## Proteins co-purifying with GFP-tagged Mcm4 from MMS-treated Saccharomyces cerevisiae

Methyl methanesulfonate (MMS) is an alkylating agent that damages DNA and causes replication stress. Yeast cells expressing GFP-tagged Mcm4, a subunit of the MCM2-7 replicative helicase, were treated with 0.025% MMS for 2 hours. Mcm4-GFP was then pulled down with GFP-binding beads and compared with the same pull-down from an MMS-treated untagged strain.

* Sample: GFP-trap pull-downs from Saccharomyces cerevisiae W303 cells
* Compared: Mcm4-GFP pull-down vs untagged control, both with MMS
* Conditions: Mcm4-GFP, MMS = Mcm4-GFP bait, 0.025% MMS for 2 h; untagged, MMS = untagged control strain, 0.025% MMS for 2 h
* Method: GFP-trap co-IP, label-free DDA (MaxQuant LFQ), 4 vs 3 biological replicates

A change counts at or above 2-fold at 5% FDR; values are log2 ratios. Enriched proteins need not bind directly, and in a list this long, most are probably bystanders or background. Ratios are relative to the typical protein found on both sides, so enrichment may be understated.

Of 1039 proteins tested, 120 were enriched.

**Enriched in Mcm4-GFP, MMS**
gene,protein,log2 ratio
MCM4,DNA replication licensing factor MCM4,+7.8
HSP42,Heat shock protein 42,+4.3
MCM3,DNA replication licensing factor MCM3,+4.3
MCM7,DNA replication licensing factor MCM7,+3.8
MCM2,DNA replication licensing factor MCM2,+3.6
DOP1,Protein DOP1,+3.3
POL3,DNA polymerase delta catalytic subunit,+3.3
MCM6,DNA replication licensing factor MCM6,+3.2
EXG1,"Glucan 1,3-beta-glucosidase I/II",+3.0
CDC123,Translation initiation factor eIF2 assembly protein,+2.9
MCM5,Minichromosome maintenance protein 5,+2.8
CAF40,Protein CAF40,+2.8
NUP192,Nucleoporin NUP192,+2.8
KAP122,Importin beta-like protein KAP122,+2.8
RET1,DNA-directed RNA polymerase III subunit RPC2,+2.8
MYO4,Myosin-4,+2.7
GEA2,ARF guanine-nucleotide exchange factor 2,+2.6
YBP2,YAP1-binding protein 2,+2.6
NAB6,RNA-binding protein NAB6,+2.6
MET5,Sulfite reductase [NADPH] subunit beta,+2.6
RPN1,26S proteasome regulatory subunit RPN1,+2.5
RPN12,26S proteasome regulatory subunit RPN12,+2.5
RPT2,26S proteasome regulatory subunit 4 homolog,+2.5
RPB11,DNA-directed RNA polymerase II subunit RPB11,+2.5
KAP104,Importin subunit beta-2,+2.4
TRS130,Trafficking protein particle complex II-specific subunit 130,+2.4
PRE2,Proteasome subunit beta type-5,+2.4
RIX7,Ribosome biogenesis ATPase RIX7,+2.3
PSK1,Serine/threonine-protein kinase PSK1,+2.3
CDC39,General negative regulator of transcription subunit 1,+2.3
RMT2,Protein arginine N-methyltransferase 2,+2.3
RPT6,26S proteasome regulatory subunit 8 homolog,+2.2
GCN20,Protein GCN20,+2.1
RPN9,26S proteasome regulatory subunit RPN9,+2.1
SMC3,Structural maintenance of chromosomes protein 3,+2.1
RPT3,26S proteasome regulatory subunit 6B homolog,+2.1
MDJ1,"DnaJ homolog 1, mitochondrial",+2.1
PDC2,Protein PDC2,+2.1
PSK2,Serine/threonine-protein kinase PSK2,+2.1
RVB2,RuvB-like protein 2,+2.1
IDH1,"Isocitrate dehydrogenase [NAD] subunit 1, mitochondrial",+2.1
MCX1,"ATP-dependent clpX-like chaperone, mitochondrial",+2.1
CDC10,Cell division control protein 10,+2.0
EFR3,Protein EFR3,+2.0
CKI1,Choline kinase,+2.0
NMD5,Nonsense-mediated mRNA decay protein 5,+2.0
YHB1,Flavohemoprotein,+2.0
GCD1,Translation initiation factor eIF2B subunit gamma,+2.0
ECM29,Proteasome component ECM29,+2.0
RPT5,26S proteasome regulatory subunit 6A,+1.9
NUP170,Nucleoporin NUP170,+1.9
RPA135,DNA-directed RNA polymerase I subunit RPA135,+1.9
GDH1,NADP-specific glutamate dehydrogenase 1,+1.9
PUP3,Proteasome subunit beta type-3,+1.9
RPT4,26S proteasome subunit RPT4,+1.9
HXT1,Low-affinity glucose transporter HXT1,+1.8
PBP2,PAB1-binding protein 2,+1.8
PRE10,Probable proteasome subunit alpha type-7,+1.8
SFB2,SED5-binding protein 2,+1.8
RPN13,26S proteasome regulatory subunit RPN13,+1.8
CST26,2-acyl-1-lysophosphatidylinositol acyltransferase,+1.8
LOA1,Lysophosphatidic acid:oleoyl-CoA acyltransferase 1,+1.7
RPN8,26S proteasome regulatory subunit RPN8,+1.7
RPN2,26S proteasome regulatory subunit RPN2,+1.7
VID27,Vacuolar import and degradation protein 27,+1.7
COQ6,"Ubiquinone biosynthesis monooxygenase COQ6, mitochondrial",+1.7
CCR4,CCR4-Not complex 3'-5'-exoribonuclease subunit Ccr4,+1.7
RPC40,DNA-directed RNA polymerases I and III subunit RPAC1,+1.7
SLC1,1-acyl-sn-glycerol-3-phosphate acyltransferase,+1.7
RPT1,26S proteasome regulatory subunit 7 homolog,+1.7
RPN6,26S proteasome regulatory subunit RPN6,+1.6
SEC10,Exocyst complex component SEC10,+1.6
ETT1,Enhancer of translation termination 1,+1.6
CLA4,Serine/threonine-protein kinase CLA4,+1.6
LCB1,Serine palmitoyltransferase 1,+1.6
PUF3,mRNA-binding protein PUF3,+1.6
MAE1,"NAD-dependent malic enzyme, mitochondrial",+1.6
SEC7,ADP-ribosylation factor guanine nucleotide-exchange factor SEC7,+1.5
DIP5,Dicarboxylic amino acid permease,+1.5
UTP10,U3 small nucleolar RNA-associated protein 10,+1.5
GCN3,Translation initiation factor eIF2B subunit alpha,+1.5
MUP1,High-affinity methionine permease,+1.4
NOG1,Nucleolar GTP-binding protein 1,+1.4
MET10,Sulfite reductase [NADPH] flavoprotein component,+1.4
YGR250C,Uncharacterized RNA-binding protein YGR250C,+1.4
RPN3,26S proteasome regulatory subunit RPN3,+1.4
URA2,Multifunctional protein URA2,+1.4
LAC1,Ceramide synthase LAC1,+1.3
RPC19,DNA-directed RNA polymerases I and III subunit RPAC2,+1.2

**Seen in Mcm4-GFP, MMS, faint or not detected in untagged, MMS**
symbol,protein,replicates detected
TAT2,Tryptophan permease,4/4
GPB1,Guanine nucleotide-binding protein subunit beta 1,4/4
SIN4,Mediator of RNA polymerase II transcription subunit 16,4/4
NOP4,Nucleolar protein 4,4/4
HXT2,High-affinity glucose transporter HXT2,4/4
OPI3,Phosphatidyl-N-methylethanolamine N-methyltransferase,4/4
LAG1,Ceramide synthase LAG1,4/4
AMS1,Alpha-mannosidase,4/4
BNA2,"Indoleamine 2,3-dioxygenase",4/4
ERG3,Delta(7)-sterol 5(6)-desaturase ERG3,4/4
STE5,Protein STE5,4/4
PEX3,Peroxisomal biogenesis factor 3,4/4
GYL1,Probable GTPase-activating protein GYL1,4/4
MPT5,Suppressor protein MPT5,4/4
TOR1,Serine/threonine-protein kinase TOR1,4/4
LMO1,ELMO family protein LMO1,4/4
KIN28,Serine/threonine-protein kinase KIN28,4/4
SLD5,DNA replication complex GINS protein SLD5,4/4
HUL5,E3 ubiquitin-protein ligase HUL5,4/4
BET3,Trafficking protein particle complex subunit BET3,4/4
TGL1,Sterol esterase TGL1,4/4
AKL1,Serine/threonine-protein kinase AKL1,4/4
YTM1,Ribosome biogenesis protein YTM1,4/4
MNN9,Mannan polymerase complexes subunit MNN9,4/4
APM4,AP-2 complex subunit mu,4/4
MSH1,"DNA mismatch repair protein MSH1, mitochondrial",4/4
MGR2,Protein MGR2,4/4
FAR8,Factor arrest protein 8,4/4
MGE1,"GrpE protein homolog, mitochondrial",4/4
FAP7,Adenylate kinase isoenzyme 6 homolog FAP7,4/4
CDC42,Cell division control protein 42,4/4

The MCM2-7 subunits and the DNA polymerase delta catalytic subunit POL3 are among the most enriched proteins, alongside CAF40, a subunit of the CCR4-NOT complex, and several 26S proteasome components. The small heat shock protein HSP42 is strongly enriched.